**Arabidopsis thaliana ERD14 Dehydrin ERD14 [P42763]**

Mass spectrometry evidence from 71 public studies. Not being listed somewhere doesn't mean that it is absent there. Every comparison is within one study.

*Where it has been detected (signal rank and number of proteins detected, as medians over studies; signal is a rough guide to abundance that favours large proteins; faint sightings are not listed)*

- leaf epidermis | rank 270 of 3700 (1 study)
- leaf epidermis (Arabidopsis thaliana with Fusarium graminearum) | rank 330 of 3600 (1 study)
- embryo | rank 250 of 1900 (1 study)
- leaf trichomes | rank 220 of 940 (1 study)
- seedling | rank 450 of 4000 (17 studies, middle half 280 to 540)
- cell suspension culture | rank 520 of 4800 (1 study)
- leaf | rank 400 of 2300 (16 studies, middle half 210 to 690)
- whole plant | rank 660 of 4600 (5 studies, 490 to 950)
- shoot | rank 870 of 5200 (4 studies, 480 to 3600)
- root | rank 1100 of 5700 (6 studies, 95 to 3500)
- rosette | rank 1400 of 3100 (4 studies, 460 to 2000)
- cultured cells | rank 1600 of 3500 (3 studies, 390 to 1700)
- seed | rank 5300 of 7800 (1 study)

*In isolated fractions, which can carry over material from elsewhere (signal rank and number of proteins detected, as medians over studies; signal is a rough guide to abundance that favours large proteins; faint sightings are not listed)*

- leaf, endogenous peptides | rank 1 of 180 (1 study)
- hypocotyl, cytosol | rank 40 of 2900 (1 study)
- leaf, Golgi apparatus | rank 23 of 730 (1 study)
- leaf, thylakoid membranes | rank 71 of 2000 (1 study)
- seedling, heat-stable proteome | rank 57 of 650 (1 study)
- hypocotyl, membranes | rank 100 of 910 (1 study)
- leaf, membranes | rank 220 of 2000 (2 studies, 130 to 300)
- leaf, chloroplasts | rank 230 of 1400 (1 study)
- chloroplasts | rank 400 of 3700 (1 study)
- leaf apoplast, apoplastic fluid (Arabidopsis thaliana with Albugo laibachii) | rank 360 of 2000 (1 study)
- leaf apoplast, apoplastic fluid | rank 340 of 1800 (1 study)
- leaf, apoplastic fluid | rank 350 of 1300 (1 study)

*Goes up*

- phosphate vs phosphite, in Arabidopsis thaliana suspension cell cultures: 2.3-fold (n=4)
- iron deficiency vs control, in rosette leaves of hydroponically grown Arabidopsis thaliana Col-0 plants: 2-fold (n=4)
- pNHP1 line vs wild type, in leaves of 28-day-old Arabidopsis thaliana plants: 1.5-fold (n=3)
- pNHP2 line vs wild type, in leaves of 28-day-old Arabidopsis thaliana plants: 1.8-fold (n=3)
- 90 min twilight vs 0 min twilight in wild type, in rosettes of Arabidopsis thaliana Col-0 plants grown in 12 h light/12 h dark: 2.2-fold (n=4)
- 72 h vs 48 h after imbibition, in seeds of Arabidopsis thaliana Col-0: 7.6-fold (n=3)
- 50 mM NaCl vs no added NaCl, in culture medium of Arabidopsis thaliana seedlings grown in liquid PNM medium: quantified only in plant 50 mM (n=3)
- 150 mM NaCl for 2 days vs untreated, in Col-0, in seedlings of Arabidopsis thaliana Col-0: 5.6-fold (n=3)
- lincomycin vs untreated, in Col-0, in 6-day-old Arabidopsis thaliana Col-0 seedlings: 2-fold (n=3)
- nitrogen starvation vs control with nitrogen, in atg5 knockout, in Arabidopsis thaliana plants: 1.6-fold (n=4)

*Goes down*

- phosphite vs phosphate-starved, in Arabidopsis thaliana suspension cell cultures: 2.1-fold (n=4)
- hypk-3 mutant vs wild type, in leaves of Arabidopsis thaliana plants: 1.7-fold (n=3)
- amiNAA10 knockdown vs wild type, in leaves of Arabidopsis thaliana: 2.4-fold (n=3)
- imbibed (48 h) vs after-ripened seeds, monosomal fraction, in seeds of Arabidopsis thaliana accession Cvi-0: 3-fold (n=3)
- carbon starvation vs control with carbon, in Arabidopsis thaliana Col-0 plants: 2-fold (n=4)

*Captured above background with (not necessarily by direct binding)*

- BIN2-YFP-TurboID vs YFP-YFP-TurboID proximity labeling, in transgenic Arabidopsis thaliana seedlings expressing TurboID fusions, grown 16 days on 14N or 15N medium: 4-fold (n=2)
- TurboID-YFP-LTI6b pull-down vs untagged rhm1-1 background, in streptavidin pull-downs from biotin-treated rhm1-1 mutant seedlings expressing TurboID-YFP-LTI6b vs streptavidin pull-downs from biotin-treated rhm1-1 mutant seedlings without TurboID construct: 2.5-fold (n=3)

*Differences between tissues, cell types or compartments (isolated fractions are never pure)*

- purified trichomes vs trichome-depleted leaf, in Arabidopsis thaliana: 4.9-fold higher (n=4)